## Ss18l1 Calcium-responsive transcription coactivator, Rattus norvegicus

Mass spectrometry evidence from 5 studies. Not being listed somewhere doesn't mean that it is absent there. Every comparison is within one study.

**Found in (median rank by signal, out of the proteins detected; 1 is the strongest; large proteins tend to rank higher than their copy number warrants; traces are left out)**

* cortical neurons; #2700 of 4700 (1 study)
* lateral septum; #2600 of 3800 (1 study)
* hippocampus; #4200 of 6800 (2 studies, 3000 to 5400)
* neurointermediate lobe of pituitary; #4700 of 6800 (1 study)